## Mus musculus Cyp2d9 – Cytochrome P450 2D9

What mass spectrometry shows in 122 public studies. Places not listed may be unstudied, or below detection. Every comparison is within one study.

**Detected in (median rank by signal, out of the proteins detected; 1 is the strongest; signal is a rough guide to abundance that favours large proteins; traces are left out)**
- liver | rank 330 of 4800 (91 studies, middle half 210 to 720)
- primary hepatocytes | rank 410 of 4900 (2 studies, 260 to 550)
- hepatocytes | rank 500 of 3900 (5 studies, 100 to 2100)
- kidney | rank 2100 of 5600 (12 studies, middle half 1800 to 2500)
- liver-recruited macrophages | rank 2000 of 4600 (1 study)
- kidney tubules | rank 2800 of 6100 (2 studies, 2700 to 3000)
- skeletal muscle | rank 2500 of 3700 (1 study)
- liver sinusoidal endothelial cells | rank 4000 of 6500 (1 study)
- subcutaneous adipose tissue | rank 4800 of 8700 (1 study)
- colon | rank 5400 of 8800 (1 study)
- visceral adipose tissue | rank 5600 of 8700 (1 study)
- colon epithelial cells | rank 5300 of 7700 (1 study)

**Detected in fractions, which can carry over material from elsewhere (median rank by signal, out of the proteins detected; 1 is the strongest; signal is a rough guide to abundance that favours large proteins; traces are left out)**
- liver, membranes | rank 150 of 3500 (1 study)
- liver, extracellular vesicles | rank 120 of 1400 (1 study)
- liver, mitochondria | rank 230 of 2300 (4 studies, 69 to 390)
- liver, post-nuclear supernatant | rank 780 of 3800 (1 study)
- liver, cytoplasm | rank 1600 of 6600 (1 study)

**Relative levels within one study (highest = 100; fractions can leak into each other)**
- liver 100, kidney 9, brain 9
- liver 100, kidney 12, brain 9
- liver 100, kidney 4

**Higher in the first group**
- wild-type C. rodentium-attached cells (6 dpi) vs uninfected [EpCAM+ colonic epithelial cells sorted from distal colon of C57BL/6 mice]: 1.4x (n=3)
- CRM12 C. rodentium-attached cells (6 dpi) vs uninfected [EpCAM+ colonic epithelial cells sorted from distal colon of C57BL/6 mice]: 1.7x (n=3)
- C. rodentium-attached vs non-attached cells, wild-type infection at 6 dpi [EpCAM+ colonic epithelial cells sorted from distal colon of C57BL/6 mice]: 2.7x (n=3)
- C. rodentium-attached vs non-attached cells, CRM12 infection at 6 dpi [EpCAM+ colonic epithelial cells sorted from distal colon of C57BL/6 mice]: 1.7x (n=3)
- 30% caloric restriction vs ad libitum feeding, both with vehicle [kidney of adult male C57Bl6 mice]: 2.3x (n=5)
- 4 weeks vs 1 week of age [kidney of C57BL/6J mice]: quantified only in 4 weeks (n=10)
- methionine-deprived diet vs control diet, both after ischemia-reperfusion injury [kidney of male mice]: 3.1x (n=3)
- NPLC0393 vs no NPLC0393, both with CCl4 [liver of male C57BL/6 mice]: 2.1x (n=3)
- HPRT1 DsiRNA lipid nanoparticles vs no lipid nanoparticles, wild type [liver of mice]: 4.4x (n=3)
- HPRT1 DsiRNA lipid nanoparticles vs no lipid nanoparticles, LDLR knockout [liver of mice]: 2.9x (n=3)
- hepatocyte Tsc1 knockout with RagA GTP vs wild type [livers of adult female mice after 24 h fasting]: 1.6x (n=4)
- lanifibranor (30 mg/kg, 21 days) vs vehicle [liver of female Lal-/- (lysosomal acid lipase-deficient) mice]: 2.3x (n=4)
- high-fat diet with ethanol in drinking water vs untreated [peptidisc membrane protein library from liver of mice]: 4x (n=3)
- HCC recurrence vs no recurrence [distant normal liver tissue of mice with hepatocellular carcinoma]: 1.8x (n=7)
- 24 h 2D culture of primary hepatocytes vs whole liver [primary hepatocytes isolated from liver of adult male C57BL/6NTac mice and 2D-cultured vs liver of adult male C57BL/6NTac mice]: 1.9x (n=8)

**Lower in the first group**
- ischemia-reperfusion injury vs sham, both on control diet [kidney of male mice]: 1.7x (n=3)
- ischemia-reperfusion injury vs sham, both on methionine-deprived diet [kidney of male mice]: 1.6x (n=3)
- DEN-induced tumor vs saline-treated liver [mitochondria isolated from liver of adult C3H/HeJ mice]: 6.5x (n=8)
- DEN-induced tumor vs nontumor tissue of DEN-treated mice [mitochondria isolated from liver of adult C3H/HeJ mice]: 3.2x (n=9)
- Apc/Smad4 intestinal cancer cachexia vs wild-type littermates, males [liver of C57BL/6N-background mice]: 1.5x (n=2)
- CGI-58 ASO vs control ASO, both on CDAHFD [liver of mice fed a choline-deficient, L-amino acid-defined, high-fat diet]: 1.7x (n=6)
- CCl4 vs olive oil control [liver of male C57BL/6 mice]: 1.8x (n=3)
- MYC-driven hepatocellular carcinoma (MYC on) vs normal liver (MYC off) [liver of LAP-tTA/tetO-MYC mice]: 3.4x (n=9)
- advanced NASH (fibrotic) vs normal [liver of mice]: 1.8x (n=8)
- high-fat diet vs regular chow diet, 6 months [liver of Ldlr-deficient mice]: 1.6x (n=6)
- liver-specific Lonp1 knockout vs wild type [liver of mice]: 3.3x (n=3)
- old (19-21 months) vs young adult (3-4 months) [liver of mice]: 1.6x (n=5)
- C26 tumour-bearing cachexia vs PBS control, both vehicle-treated [liver of adult male CD2F1 mice]: 2x (n=4)
- long-acting glucagon analogue vs vehicle, chow diet [liver of mice]: 2.4x (n=4)
- high-fat diet vs normal chow diet [liver of mice]: 1.5x (n=8)

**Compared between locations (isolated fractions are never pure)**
- kidney vs liver, ZT4 [Mus musculus nuclear extract]: 5.7x lower (n=3)
- kidney vs liver, ZT7 [Mus musculus nuclear extract]: 6x lower (n=3)
- kidney vs liver, ZT10 [Mus musculus nuclear extract]: 9.6x lower (n=3)
- lobule layer 8 vs lobule layer 1 [hepatocytes sorted by CD73 and E-cadherin from mouse liver]: 1.5x lower (n=5)
- liver vs brain [Mus musculus]: 12x higher (n=2)
- liver vs brain [Mus musculus]: 11x higher (n=2)